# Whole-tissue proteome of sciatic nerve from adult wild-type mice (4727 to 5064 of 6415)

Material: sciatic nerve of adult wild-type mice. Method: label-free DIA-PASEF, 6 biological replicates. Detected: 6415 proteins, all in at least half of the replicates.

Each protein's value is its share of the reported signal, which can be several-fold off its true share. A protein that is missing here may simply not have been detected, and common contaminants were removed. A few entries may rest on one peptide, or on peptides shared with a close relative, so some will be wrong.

| rank | symbol | protein | abundance (ppm) | detected in |
| --- | --- | --- | --- | --- |
| 4727 | Filip1 | Filamin-A-interacting protein 1 | 14 | 6/6 |
| 4728 | Pld2 | Phospholipase D2 | 14 | 6/6 |
| 4729 | Cpxm2 | Inactive carboxypeptidase-like protein X2 | 14 | 6/6 |
| 4730 | Cyb5d2 | Neuferricin | 14 | 6/6 |
| 4731 | Mtss1 | Protein MTSS 1 | 14 | 6/6 |
| 4732 | Trmu | Mitochondrial tRNA-specific 2-thiouridylase 1 | 14 | 6/6 |
| 4733 | Epb41l4b | Band 4.1-like protein 4B | 14 | 5/6 |
| 4734 | Nudt10/Nudt11 | Diphosphoinositol polyphosphate phosphohydrolase 3-alpha | 14 | 6/6 |
| 4735 | Mta1 | Metastasis-associated protein MTA1 | 14 | 6/6 |
| 4736 | Syk | Tyrosine-protein kinase SYK | 14 | 6/6 |
| 4737 | Atp6ap1 | V-type proton ATPase subunit S1 | 14 | 6/6 |
| 4738 | Timp3 | Metalloproteinase inhibitor 3 | 14 | 6/6 |
| 4739 | Iigp1 | Interferon-inducible GTPase 1 | 14 | 6/6 |
| 4740 | Selenon | Selenoprotein N | 14 | 6/6 |
| 4741 | Wdr6 | tRNA (34-2'-O)-methyltransferase regulator WDR6 | 14 | 5/6 |
| 4742 | Cyld | Ubiquitin carboxyl-terminal hydrolase CYLD | 14 | 6/6 |
| 4743 | Cuedc1 | CUE domain-containing protein 1 | 14 | 6/6 |
| 4744 | Hdac4 | Histone deacetylase 4 | 14 | 6/6 |
| 4745 | Cog6 | Conserved oligomeric Golgi complex subunit 6 | 14 | 6/6 |
| 4746 | Adal |  | 14 | 6/6 |
| 4747 | Spns1 | Protein spinster homolog 1 | 14 | 6/6 |
| 4748 | Pecr | Peroxisomal trans-2-enoyl-CoA reductase | 14 | 6/6 |
| 4749 | Trip6 | Thyroid receptor-interacting protein 6 | 14 | 6/6 |
| 4750 | Xab2 | Pre-mRNA-splicing factor SYF1 | 14 | 6/6 |
| 4751 | Use1 | Vesicle transport protein USE1 | 14 | 6/6 |
| 4752 | Cyp2j6 | Cytochrome P450 2J6 | 14 | 6/6 |
| 4753 | Limk2 | LIM domain kinase 2 | 14 | 6/6 |
| 4754 | Clec2d | C-type lectin domain family 2 member D | 14 | 6/6 |
| 4755 | Rcbtb2 | RCC1 and BTB domain-containing protein 2 | 14 | 6/6 |
| 4756 | Pigk | GPI-anchor transamidase | 14 | 6/6 |
| 4757 | Crym | Ketimine reductase mu-crystallin | 14 | 6/6 |
| 4758 | Lmod1 | Leiomodin-1 | 14 | 6/6 |
| 4759 | Cmtr1 | Cap-specific mRNA (nucleoside-2'-O-)-methyltransferase 1 | 14 | 6/6 |
| 4760 | Arhgap27 | Rho GTPase-activating protein 27 | 14 | 6/6 |
| 4761 | Yars2 | Tyrosine--tRNA ligase, mitochondrial | 14 | 6/6 |
| 4762 | Ganc | Neutral alpha-glucosidase C | 14 | 6/6 |
| 4763 | Map4k2 | Mitogen-activated protein kinase kinase kinase kinase 2 | 14 | 6/6 |
| 4764 | Pi4k2a | Phosphatidylinositol 4-kinase type 2-alpha | 14 | 6/6 |
| 4765 | Adgrg1 | Adhesion G-protein coupled receptor G1 | 14 | 6/6 |
| 4766 | Scn4a/Scn9a | Sodium channel protein type 4 subunit alpha | 14 | 6/6 |
| 4767 | Rnf114 | E3 ubiquitin-protein ligase RNF114 | 14 | 6/6 |
| 4768 | Scn9a | Sodium channel protein type 9 subunit alpha | 14 | 6/6 |
| 4769 | Foxo3 | Forkhead box protein O3 | 14 | 6/6 |
| 4770 | Mrpl39 | Large ribosomal subunit protein mL39 | 14 | 6/6 |
| 4771 | Ccm2 | Cerebral cavernous malformations protein 2 homolog | 14 | 6/6 |
| 4772 | Vipas39 | Spermatogenesis-defective protein 39 homolog | 14 | 6/6 |
| 4773 | Cherp | Calcium homeostasis endoplasmic reticulum protein | 14 | 5/6 |
| 4774 | Ddx18 | ATP-dependent RNA helicase DDX18 | 14 | 6/6 |
| 4775 | Adgrg6 | Adhesion G-protein coupled receptor G6 | 14 | 6/6 |
| 4776 | Rims3 | Regulating synaptic membrane exocytosis protein 3 | 14 | 6/6 |
| 4777 | Foxn3 | Forkhead box protein N3 | 14 | 4/6 |
| 4778 | P2rx4 | P2X purinoceptor 4 | 14 | 6/6 |
| 4779 | Spata13 | Spermatogenesis-associated protein 13 | 14 | 6/6 |
| 4780 | Nav1 | Neuron navigator 1 | 14 | 6/6 |
| 4781 | Pole3 | DNA polymerase epsilon subunit 3 | 14 | 6/6 |
| 4782 | Anapc1 | Anaphase-promoting complex subunit 1 | 13 | 6/6 |
| 4783 | Exosc7 | Exosome complex exonuclease RRP42 | 13 | 6/6 |
| 4784 | Ppp1r13b | Apoptosis-stimulating of p53 protein 1 | 13 | 6/6 |
| 4785 | Oard1 | ADP-ribose glycohydrolase OARD1 | 13 | 6/6 |
| 4786 | Cnot3 | CCR4-NOT transcription complex subunit 3 | 13 | 6/6 |
| 4787 | Tapt1 | Transmembrane anterior posterior transformation protein 1 | 13 | 6/6 |
| 4788 | Szrd1 | SUZ RNA-binding domain-containing | 13 | 6/6 |
| 4789 | Trak1 | Trafficking kinesin-binding protein 1 | 13 | 6/6 |
| 4790 | Gga2 | ADP-ribosylation factor-binding protein GGA2 | 13 | 6/6 |
| 4791 | Znf638 | Zinc finger protein 638 | 13 | 6/6 |
| 4792 | Rab9b | Ras-related protein Rab-9B | 13 | 6/6 |
| 4793 | Slc35b2 | Adenosine 3'-phospho 5'-phosphosulfate transporter 1 | 13 | 6/6 |
| 4794 | Cdip1 | Cell death-inducing p53-target protein 1 | 13 | 6/6 |
| 4795 | Map3k5 | Mitogen-activated protein kinase kinase kinase 5 | 13 | 6/6 |
| 4796 | Itm2c | Integral membrane protein 2C | 13 | 6/6 |
| 4797 | Spin1 | Spindlin-1 | 13 | 6/6 |
| 4798 | Zdhhc8 | Palmitoyltransferase ZDHHC8 | 13 | 6/6 |
| 4799 | Prcp | Lysosomal Pro-X carboxypeptidase | 13 | 5/6 |
| 4800 | Nhsl2 | NHS-like protein 2 | 13 | 6/6 |
| 4801 | Rusf1 | RUS family member 1 | 13 | 6/6 |
| 4802 | Fibp | Acidic fibroblast growth factor intracellular-binding protein | 13 | 6/6 |
| 4803 | Usp12/Usp46 | Ubiquitin carboxyl-terminal hydrolase 12 | 13 | 6/6 |
| 4804 | Zyg11b | Protein zyg-11 homolog B | 13 | 6/6 |
| 4805 | Pde2a | cGMP-dependent 3',5'-cyclic phosphodiesterase | 13 | 5/6 |
| 4806 | Nup43 | Nucleoporin Nup43 | 13 | 6/6 |
| 4807 | Abcf3 | ATP-binding cassette sub-family F member 3 | 13 | 6/6 |
| 4808 | Gfra2 | GDNF family receptor alpha-2 | 13 | 6/6 |
| 4809 | Plcxd3 | PI-PLC X domain-containing protein 3 | 13 | 6/6 |
| 4810 | Tmf1 | TATA element modulatory factor | 13 | 6/6 |
| 4811 | Smpd4 | Sphingomyelin phosphodiesterase 4 | 13 | 6/6 |
| 4812 | Cdk16/Cdk17 | Cyclin-dependent kinase 16 | 13 | 6/6 |
| 4813 | Pik3ca | Phosphatidylinositol 4,5-bisphosphate 3-kinase catalytic subunit alpha isoform | 13 | 6/6 |
| 4814 | Iglon5 | IgLON family member 5 | 13 | 6/6 |
| 4815 | Tmed1 | Transmembrane emp24 domain-containing protein 1 | 13 | 6/6 |
| 4816 | Exog | Nuclease EXOG, mitochondrial | 13 | 6/6 |
| 4817 | Samd9l | Sterile alpha motif domain-containing protein 9-like | 13 | 6/6 |
| 4818 | Pdcl3 | Phosducin-like protein 3 | 13 | 6/6 |
| 4819 | Manba | Beta-mannosidase | 13 | 6/6 |
| 4820 | Birc6 | Dual E2 ubiquitin-conjugating enzyme/E3 ubiquitin-protein ligase BIRC6 | 13 | 6/6 |
| 4821 | Rab9a | Ras-related protein Rab-9A | 13 | 6/6 |
| 4822 | Prmt2 | Protein arginine N-methyltransferase 2 | 13 | 5/6 |
| 4823 | Pick1 | PRKCA-binding protein | 13 | 6/6 |
| 4824 | Vit | Vitrin | 13 | 6/6 |
| 4825 | Cldnd1 | Claudin domain-containing protein 1 | 13 | 6/6 |
| 4826 | Pnn | Pinin | 13 | 6/6 |
| 4827 | Nup160 | Nuclear pore complex protein Nup160 | 13 | 6/6 |
| 4828 | Ttc23l | Tetratricopeptide repeat protein 23-like | 13 | 5/6 |
| 4829 | Gvin1 | Interferon-induced very large GTPase 1 | 13 | 6/6 |
| 4830 | Cpeb2 | Cytoplasmic polyadenylation element-binding protein 2 | 13 | 6/6 |
| 4831 | Gtf3c5 | General transcription factor 3C polypeptide 5 | 13 | 6/6 |
| 4832 | Cggbp1 | CGG triplet repeat-binding protein 1 | 13 | 6/6 |
| 4833 | Klhl22 | Kelch-like protein 22 | 13 | 6/6 |
| 4834 | Hgsnat | Heparan-alpha-glucosaminide N-acetyltransferase | 13 | 6/6 |
| 4835 | Mndal | Myeloid cell nuclear differentiation antigen-like protein | 13 | 6/6 |
| 4836 | Tmem143 | Transmembrane protein 143 | 13 | 6/6 |
| 4837 | Shisa3 | Protein shisa-3 homolog | 13 | 5/6 |
| 4838 | Plekhf2 | Pleckstrin homology domain-containing family F member 2 | 13 | 6/6 |
| 4839 | Stat5b | Signal transducer and activator of transcription 5B | 13 | 6/6 |
| 4840 | Stag1/Stag2 | Cohesin subunit SA-1 | 13 | 6/6 |
| 4841 | Dtymk | Thymidylate kinase | 13 | 6/6 |
| 4842 | Clcn6 | H(+)/Cl(-) exchange transporter 6 | 13 | 6/6 |
| 4843 | Vav2 | Guanine nucleotide exchange factor VAV2 | 13 | 6/6 |
| 4844 | Exoc6 | Exocyst complex component 6 | 13 | 6/6 |
| 4845 | Hcn1 | Potassium/sodium hyperpolarization-activated cyclic nucleotide-gated channel 1 | 13 | 6/6 |
| 4846 | Ryr2 | Ryanodine receptor 2 | 13 | 6/6 |
| 4847 | Pds5a | Sister chromatid cohesion protein PDS5 homolog A | 13 | 6/6 |
| 4848 | Mcat | Malonyl-CoA-acyl carrier protein transacylase, mitochondrial | 13 | 6/6 |
| 4849 | Xrcc1 | DNA repair protein XRCC1 | 13 | 6/6 |
| 4850 | Fez1 | Fasciculation and elongation protein zeta-1 | 13 | 6/6 |
| 4851 | Pank2 | Pantothenate kinase 2, mitochondrial | 13 | 6/6 |
| 4852 | Gnpat | Dihydroxyacetone phosphate acyltransferase | 13 | 6/6 |
| 4853 | Tradd | Tumor necrosis factor receptor type 1-associated DEATH domain protein | 13 | 6/6 |
| 4854 | Pum3 | Pumilio homolog 3 | 13 | 6/6 |
| 4855 | Apom | Apolipoprotein M | 13 | 6/6 |
| 4856 | Man2b1 | Lysosomal alpha-mannosidase | 13 | 6/6 |
| 4857 | Tktl1 | Transketolase-like protein 1 | 13 | 3/6 |
| 4858 | Dis3 | Exosome complex exonuclease RRP44 | 13 | 6/6 |
| 4859 | Gas2 | Growth arrest-specific protein 2 | 13 | 6/6 |
| 4860 | Nosip | Nitric oxide synthase-interacting protein | 13 | 6/6 |
| 4861 | Aktip | AKT-interacting protein | 13 | 6/6 |
| 4862 | Zdhhc17 | Palmitoyltransferase ZDHHC17 | 13 | 6/6 |
| 4863 | Mlst8 | Target of rapamycin complex subunit LST8 | 13 | 6/6 |
| 4864 | Ube2e2/Ube2e3 | Ubiquitin-conjugating enzyme E2 E2 | 13 | 6/6 |
| 4865 | Alg9 | Alpha-1,2-mannosyltransferase ALG9 | 13 | 5/6 |
| 4866 | Apcs | Serum amyloid P-component | 13 | 6/6 |
| 4867 | Paqr6 | Membrane progestin receptor delta | 13 | 6/6 |
| 4868 | Wars2 | Tryptophan--tRNA ligase, mitochondrial | 13 | 6/6 |
| 4869 | Mrpl37 | Large ribosomal subunit protein mL37 | 13 | 6/6 |
| 4870 | Itga4 | Integrin alpha-4 | 13 | 3/6 |
| 4871 | Sowahc | Ankyrin repeat domain-containing protein SOWAHC | 13 | 6/6 |
| 4872 | Mlycd | Malonyl-CoA decarboxylase, mitochondrial | 13 | 6/6 |
| 4873 | Fam171a2 | Protein FAM171A2 | 13 | 6/6 |
| 4874 | Gnb3 | Guanine nucleotide-binding protein G(I)/G(S)/G(T) subunit beta-3 | 13 | 6/6 |
| 4875 | Baiap2l1 | BAR/IMD domain-containing adapter protein 2-like 1 | 13 | 5/6 |
| 4876 | Rbm7 | RNA-binding protein 7 | 13 | 6/6 |
| 4877 | Polr1c | DNA-directed RNA polymerases I and III subunit RPAC1 | 13 | 6/6 |
| 4878 | Fdft1 | Squalene synthase | 13 | 6/6 |
| 4879 | Slc39a7 | Zinc transporter SLC39A7 | 13 | 6/6 |
| 4880 | Ilkap | Integrin-linked kinase-associated serine/threonine phosphatase 2C | 13 | 6/6 |
| 4881 | Mtmr3 | Phosphatidylinositol-3,5-bisphosphate 3-phosphatase MTMR3 | 13 | 6/6 |
| 4882 | Osbpl11 | Oxysterol-binding protein-related protein 11 | 13 | 6/6 |
| 4883 | Usp39 | Ubiquitin carboxyl-terminal hydrolase 39 | 13 | 6/6 |
| 4884 | Lpcat2 | Lysophosphatidylcholine acyltransferase 2 | 13 | 6/6 |
| 4885 | Smarca4 | SWI/SNF-related matrix-associated actin-dependent regulator of chromatin subfamily A member 4 | 13 | 6/6 |
| 4886 | Prickle2 | Prickle-like protein 2 | 13 | 6/6 |
| 4887 | Snx30 | Sorting nexin-30 | 13 | 6/6 |
| 4888 | Coq6 | Ubiquinone biosynthesis monooxygenase COQ6, mitochondrial | 13 | 6/6 |
| 4889 | Vcpkmt | Protein N-lysine methyltransferase METTL21D | 13 | 6/6 |
| 4890 | Tdrd3 | Tudor domain-containing protein 3 | 13 | 6/6 |
| 4891 | Rad50 | DNA repair protein RAD50 | 13 | 6/6 |
| 4892 | Tes | Testin | 13 | 6/6 |
| 4893 | Ngp | Neutrophilic granule protein | 13 | 6/6 |
| 4894 | Klhdc2 | Kelch domain-containing protein 2 | 13 | 3/6 |
| 4895 | Cpne4 | Copine-4 | 13 | 6/6 |
| 4896 | Pstk | L-seryl-tRNA(Sec) kinase | 13 | 6/6 |
| 4897 | Ttc26 |  | 13 | 5/6 |
| 4898 | Znf326 | DBIRD complex subunit ZNF326 | 13 | 6/6 |
| 4899 | Oaf | Out at first protein homolog | 13 | 6/6 |
| 4900 | Hsd11b1 | 11-beta-hydroxysteroid dehydrogenase 1 | 13 | 6/6 |
| 4901 | Aqr | RNA helicase aquarius | 13 | 6/6 |
| 4902 | Tmem167a | Protein kish-A | 13 | 6/6 |
| 4903 | Cdkn2aip | CDKN2A-interacting protein | 13 | 6/6 |
| 4904 | Arl10 | ADP-ribosylation factor-like protein 10 | 13 | 6/6 |
| 4905 | Frg1 | Protein FRG1 | 13 | 6/6 |
| 4906 | Dtx3 | Probable E3 ubiquitin-protein ligase DTX3 | 13 | 4/6 |
| 4907 | Txndc15 | Thioredoxin domain-containing protein 15 | 13 | 6/6 |
| 4908 | Acsbg1 | Long-chain-fatty-acid--CoA ligase ACSBG1 | 13 | 6/6 |
| 4909 | Mrps23 | Small ribosomal subunit protein mS23 | 13 | 6/6 |
| 4910 | Derl1 | Derlin-1 | 13 | 4/6 |
| 4911 | Grb10 | Growth factor receptor-bound protein 10 | 13 | 6/6 |
| 4912 | Bloc1s4 | Biogenesis of lysosome-related organelles complex 1 subunit 4 | 13 | 5/6 |
| 4913 | Stk11 | Serine/threonine-protein kinase STK11 | 13 | 6/6 |
| 4914 | Sec24a | Protein transport protein Sec24A | 13 | 6/6 |
| 4915 | Ago1/Ago2 | Protein argonaute-1 | 13 | 6/6 |
| 4916 | Ago3 | Protein argonaute-3 | 13 | 6/6 |
| 4917 | Gorasp1 | Golgi reassembly-stacking protein 1 | 13 | 6/6 |
| 4918 | Macrod2 | ADP-ribose glycohydrolase MACROD2 | 13 | 6/6 |
| 4919 | Cd38 | ADP-ribosyl cyclase/cyclic ADP-ribose hydrolase 1 | 13 | 5/6 |
| 4920 | Nubpl | Iron-sulfur cluster transfer protein NUBPL | 13 | 5/6 |
| 4921 | Nup62 | Nuclear pore glycoprotein p62 | 13 | 6/6 |
| 4922 | Sema6d | Semaphorin-6D | 13 | 6/6 |
| 4923 | Gdpd5 | Glycerophosphodiester phosphodiesterase domain-containing protein 5 | 13 | 5/6 |
| 4924 | Wdr47 | WD repeat-containing protein 47 | 13 | 6/6 |
| 4925 | Prss56 | Serine protease 56 | 13 | 3/6 |
| 4926 | Mapkap1 | Target of rapamycin complex 2 subunit MAPKAP1 | 13 | 6/6 |
| 4927 | Dhrs7c | Dehydrogenase/reductase SDR family member 7C | 13 | 5/6 |
| 4928 | Otud4 | OTU domain-containing protein 4 | 13 | 6/6 |
| 4929 | Wwc2 | Protein WWC2 | 13 | 6/6 |
| 4930 | U2surp | U2 snRNP-associated SURP motif-containing protein | 12 | 6/6 |
| 4931 | Myom3 | Myomesin-3 | 12 | 5/6 |
| 4932 | Arl6 | ADP-ribosylation factor-like protein 6 | 12 | 6/6 |
| 4933 | Ptcd3 | Small ribosomal subunit protein mS39 | 12 | 6/6 |
| 4934 | Lpcat1 | Lysophosphatidylcholine acyltransferase 1 | 12 | 6/6 |
| 4935 | Wbp11 | WW domain-binding protein 11 | 12 | 6/6 |
| 4936 | Mrpl23 | Large ribosomal subunit protein uL23m | 12 | 6/6 |
| 4937 | Pcm1 | Pericentriolar material 1 protein | 12 | 6/6 |
| 4938 | Stra6 | Receptor for retinol uptake STRA6 | 12 | 6/6 |
| 4939 | Trmt5 | tRNA (guanine(37)-N(1))-methyltransferase | 12 | 6/6 |
| 4940 | Rasip1 | Ras-interacting protein 1 | 12 | 6/6 |
| 4941 | Evc | EvC complex member EVC | 12 | 6/6 |
| 4942 | Sdf2 | Stromal cell-derived factor 2 | 12 | 5/6 |
| 4943 | Egflam | Pikachurin | 12 | 6/6 |
| 4944 | Edc3 | Enhancer of mRNA-decapping protein 3 | 12 | 6/6 |
| 4945 | Mon1a | Vacuolar fusion protein MON1 homolog A | 12 | 6/6 |
| 4946 | Bcar1 | Breast cancer anti-estrogen resistance protein 1 | 12 | 6/6 |
| 4947 | Atg2b | Autophagy-related protein 2 homolog B | 12 | 6/6 |
| 4948 | Cldn22 | Claudin-22 | 12 | 6/6 |
| 4949 | Tnik | Traf2 and NCK-interacting protein kinase | 12 | 6/6 |
| 4950 | Sidt2 | SID1 transmembrane family member 2 | 12 | 6/6 |
| 4951 | Nxf1 | Nuclear RNA export factor 1 | 12 | 6/6 |
| 4952 | Usp46 | Ubiquitin carboxyl-terminal hydrolase 46 | 12 | 6/6 |
| 4953 | Pgs1 | CDP-diacylglycerol--glycerol-3-phosphate 3-phosphatidyltransferase, mitochondrial | 12 | 6/6 |
| 4954 | Enpp6 | Glycerophosphocholine cholinephosphodiesterase ENPP6 | 12 | 6/6 |
| 4955 | Trip12 | E3 ubiquitin-protein ligase TRIP12 | 12 | 6/6 |
| 4956 | Rprd1a | Regulation of nuclear pre-mRNA domain-containing protein 1A | 12 | 6/6 |
| 4957 | Itgb8 | Integrin beta-8 | 12 | 6/6 |
| 4958 | C1ra | Complement C1r-A subcomponent | 12 | 6/6 |
| 4959 | Tubal3 | Tubulin alpha chain-like 3 | 12 | 6/6 |
| 4960 | Fam241b | Protein FAM241B | 12 | 3/6 |
| 4961 | Man1a1 | Mannosyl-oligosaccharide 1,2-alpha-mannosidase IA | 12 | 6/6 |
| 4962 | Pde5a | cGMP-specific 3',5'-cyclic phosphodiesterase | 12 | 6/6 |
| 4963 | Fxn | Frataxin, mitochondrial | 12 | 5/6 |
| 4964 | Ergic3 | Endoplasmic reticulum-Golgi intermediate compartment protein 3 | 12 | 5/6 |
| 4965 | Mustn1 | Musculoskeletal embryonic nuclear protein 1 | 12 | 6/6 |
| 4966 | Dcx | Neuronal migration protein doublecortin | 12 | 5/6 |
| 4967 | Ppp4r2 | Serine/threonine-protein phosphatase 4 regulatory subunit 2 | 12 | 6/6 |
| 4968 | Spats2l | SPATS2-like protein | 12 | 5/6 |
| 4969 | Ndufaf7 | Protein arginine methyltransferase NDUFAF7, mitochondrial | 12 | 6/6 |
| 4970 | Mrpl58 | Large ribosomal subunit protein mL62 | 12 | 5/6 |
| 4971 | Reep3 | Receptor expression-enhancing protein 3 | 12 | 6/6 |
| 4972 | Cacnb3 | Voltage-dependent L-type calcium channel subunit beta-3 | 12 | 6/6 |
| 4973 | Lonp2 | Lon protease homolog 2, peroxisomal | 12 | 6/6 |
| 4974 | Mrpl1 | Large ribosomal subunit protein uL1m | 12 | 6/6 |
| 4975 | P4ha2 | Prolyl 4-hydroxylase subunit alpha-2 | 12 | 6/6 |
| 4976 | Arih2 | E3 ubiquitin-protein ligase ARIH2 | 12 | 6/6 |
| 4977 | Mrps7 | Small ribosomal subunit protein uS7m | 12 | 6/6 |
| 4978 | Mfn1 | Mitofusin-1 | 12 | 6/6 |
| 4979 | Ciao2b | Cytosolic iron-sulfur assembly component 2B | 12 | 6/6 |
| 4980 | Ankrd2 | Ankyrin repeat domain-containing protein 2 | 12 | 6/6 |
| 4981 | Tpgs2 | Tubulin polyglutamylase complex subunit 2 | 12 | 5/6 |
| 4982 | Mthfsd | Methenyltetrahydrofolate synthase domain-containing protein | 12 | 5/6 |
| 4983 | Nacad | NAC-alpha domain-containing protein 1 | 12 | 5/6 |
| 4984 | Uqcc1 | Ubiquinol-cytochrome c reductase complex assembly factor 1 | 12 | 6/6 |
| 4985 | Gde1 | Glycerophosphodiester phosphodiesterase 1 | 12 | 6/6 |
| 4986 | Tmed3 | Transmembrane emp24 domain-containing protein 3 | 12 | 6/6 |
| 4987 | Dock3 | Dedicator of cytokinesis protein 3 | 12 | 6/6 |
| 4988 | Tanc1 | Protein TANC1 | 12 | 6/6 |
| 4989 | Amn1 | Protein AMN1 homolog | 12 | 6/6 |
| 4990 | Ttll7 | Tubulin polyglutamylase TTLL7 | 12 | 3/6 |
| 4991 | Ada | Adenosine deaminase | 12 | 6/6 |
| 4992 | Rbm10 |  | 12 | 6/6 |
| 4993 | Micu3 | Calcium uptake protein 3, mitochondrial | 12 | 6/6 |
| 4994 | Impa2 | Inositol monophosphatase 2 | 12 | 4/6 |
| 4995 | Arglu1 | Arginine and glutamate-rich protein 1 | 12 | 6/6 |
| 4996 | Rtf1 | RNA polymerase-associated protein RTF1 homolog | 12 | 5/6 |
| 4997 | Mmrn2 | Multimerin-2 | 12 | 6/6 |
| 4998 | Zc3h11a | Zinc finger CCCH domain-containing protein 11A | 12 | 6/6 |
| 4999 | Plekha1 | Pleckstrin homology domain-containing family A member 1 | 12 | 6/6 |
| 5000 | Usp6nl | USP6 N-terminal-like protein | 12 | 6/6 |
| 5001 | Sra1 | Steroid receptor RNA activator 1 | 12 | 6/6 |
| 5002 | Kcnj10 | ATP-sensitive inward rectifier potassium channel 10 | 12 | 6/6 |
| 5003 | Trappc2 | Trafficking protein particle complex subunit 2 | 12 | 6/6 |
| 5004 | Tbc1d8b | TBC1 domain family member 8B | 12 | 6/6 |
| 5005 | Psme4 | Proteasome activator complex subunit 4 | 12 | 6/6 |
| 5006 | Mrtfb | Myocardin-related transcription factor B | 12 | 6/6 |
| 5007 | Spg21 | Maspardin | 12 | 6/6 |
| 5008 | Prmt7 | Protein arginine N-methyltransferase 7 | 12 | 6/6 |
| 5009 | Fen1 | Flap endonuclease 1 | 12 | 6/6 |
| 5010 | Grk5/Grk6 | G protein-coupled receptor kinase 5 | 12 | 6/6 |
| 5011 | Pum2 | Pumilio homolog 2 | 12 | 5/6 |
| 5012 | EEF1AKNMT |  | 12 | 6/6 |
| 5013 | Ripor1 | Rho family-interacting cell polarization regulator 1 | 12 | 6/6 |
| 5014 | Nrn1 | Neuritin | 12 | 6/6 |
| 5015 | H2-DMb1 | Class II histocompatibility antigen, M beta 1 chain | 12 | 6/6 |
| 5016 | Selenos | Selenoprotein S | 12 | 6/6 |
| 5017 | Elac2 | Zinc phosphodiesterase ELAC protein 2 | 12 | 6/6 |
| 5018 | Fsip2 | Fibrous sheath-interacting protein 2 | 12 | 5/6 |
| 5019 | Crybb1 | Beta-crystallin B1 | 12 | 6/6 |
| 5020 | Eef2k | Eukaryotic elongation factor 2 kinase | 12 | 6/6 |
| 5021 | Mre11 | Double-strand break repair protein MRE11 | 12 | 6/6 |
| 5022 | Pi4kb | Phosphatidylinositol 4-kinase beta | 12 | 6/6 |
| 5023 | Tmem100 | Transmembrane protein 100 | 12 | 6/6 |
| 5024 | Ighv3-6 | Ig heavy chain V region 3-6 | 12 | 6/6 |
| 5025 | Acsm3 | Acyl-coenzyme A synthetase ACSM3, mitochondrial | 12 | 6/6 |
| 5026 | Exosc5 | Exosome complex component RRP46 | 12 | 6/6 |
| 5027 | Fbxl15 | F-box/LRR-repeat protein 15 | 12 | 6/6 |
| 5028 | Bckdhb | 2-oxoisovalerate dehydrogenase subunit beta, mitochondrial | 12 | 6/6 |
| 5029 | Cox7a2l |  | 12 | 6/6 |
| 5030 | Gtf3c1 | General transcription factor 3C polypeptide 1 | 12 | 6/6 |
| 5031 | N6amt1 |  | 12 | 6/6 |
| 5032 | Pnpla6 | Patatin-like phospholipase domain-containing protein 6 | 12 | 6/6 |
| 5033 | Ik | Protein Red | 12 | 6/6 |
| 5034 | Chml | Rab proteins geranylgeranyltransferase component A 2 | 12 | 6/6 |
| 5035 | Prmt9 | Protein arginine N-methyltransferase 9 | 12 | 6/6 |
| 5036 | Jam2 | Junctional adhesion molecule B | 12 | 6/6 |
| 5037 | Ankrd13c | Ankyrin repeat domain-containing protein 13C | 12 | 6/6 |
| 5038 | Btd | Biotinidase | 12 | 6/6 |
| 5039 | Ctdsp2 | Carboxy-terminal domain RNA polymerase II polypeptide A small phosphatase 2 | 12 | 6/6 |
| 5040 | Ncbp3 | Nuclear cap-binding protein subunit 3 | 12 | 6/6 |
| 5041 | Gas2l1 | GAS2-like protein 1 | 12 | 6/6 |
| 5042 | Tbl1x | F-box-like/WD repeat-containing protein TBL1X | 12 | 6/6 |
| 5043 | Ssc5d | Soluble scavenger receptor cysteine-rich domain-containing protein SSC5D | 12 | 6/6 |
| 5044 | Jagn1 | Protein jagunal homolog 1 | 12 | 6/6 |
| 5045 | Mrpl38 | Large ribosomal subunit protein mL38 | 12 | 6/6 |
| 5046 | Cdh7 | Cadherin-7 | 12 | 4/6 |
| 5047 | Pdzd8 | PDZ domain-containing protein 8 | 12 | 6/6 |
| 5048 | Tenm2 | Teneurin-2 | 12 | 6/6 |
| 5049 | Dvl3 | Segment polarity protein dishevelled homolog DVL-3 | 12 | 5/6 |
| 5050 | Mib1 | E3 ubiquitin-protein ligase MIB1 | 12 | 6/6 |
| 5051 | Agtpbp1 | Cytosolic carboxypeptidase 1 | 12 | 6/6 |
| 5052 | Zw10 | Centromere/kinetochore protein zw10 homolog | 12 | 6/6 |
| 5053 | Fgf12 | Fibroblast growth factor 12 | 12 | 6/6 |
| 5054 | Nanp | N-acylneuraminate-9-phosphatase | 12 | 6/6 |
| 5055 | Cnot9 | CCR4-NOT transcription complex subunit 9 | 12 | 6/6 |
| 5056 | Dennd5a | DENN domain-containing protein 5A | 12 | 6/6 |
| 5057 | Itga9 | Integrin alpha-9 | 12 | 6/6 |
| 5058 | Tpgs1 | Tubulin polyglutamylase complex subunit 1 | 12 | 6/6 |
| 5059 | Mpp2 | MAGUK p55 subfamily member 2 | 12 | 6/6 |
| 5060 | Commd6 | COMM domain-containing protein 6 | 12 | 6/6 |
| 5061 | Zdhhc5 | Palmitoyltransferase ZDHHC5 | 12 | 6/6 |
| 5062 | Opa3 | Optic atrophy 3 protein homolog | 12 | 5/6 |
| 5063 | Bok | Bcl-2-related ovarian killer protein | 12 | 6/6 |
| 5064 | Cpsf2 | Cleavage and polyadenylation specificity factor subunit 2 | 12 | 6/6 |